DOCK7 (Dedicator of cytokinesis 7), Gallus gallus

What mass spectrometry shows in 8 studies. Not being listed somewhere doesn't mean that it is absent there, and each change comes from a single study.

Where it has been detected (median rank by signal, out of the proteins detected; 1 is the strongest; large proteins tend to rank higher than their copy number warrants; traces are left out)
  brain [rank 1400 of 6300 (1 study)]
  bursa of Fabricius (Gallus gallus with Reticuloendotheliosis virus) [rank 1600 of 5600 (1 study)]
  chondrogenic micromass culture [rank 2000 of 5900 (1 study)]
  embryonic fibroblasts [rank 1300 of 2300 (1 study)]
  liver [rank 2100 of 5300 (1 study)]
  DT40 cells [rank 2400 of 4100 (1 study)]
  midbrain [rank 2900 of 5800 (1 study)]

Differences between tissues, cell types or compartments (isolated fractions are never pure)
  migrasomes (collagen) vs cell body [Gallus gallus embryo cells]: 1.4x lower (n=3)
  migrasomes (trypsin) vs cell body [Gallus gallus embryo cells]: 1.5x lower (n=2)